== Oryctolagus cuniculus ICE2 – Annexin ==

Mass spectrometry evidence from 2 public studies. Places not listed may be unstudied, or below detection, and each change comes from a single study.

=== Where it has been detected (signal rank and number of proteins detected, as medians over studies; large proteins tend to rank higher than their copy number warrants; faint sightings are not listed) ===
heart left ventricle — no. 180 of 4300 (1 study)
liver (Oryctolagus cuniculus with Rabbit haemorrhagic disease virus) — no. 310 of 1200 (1 study)
liver — no. 370 of 1100 (1 study)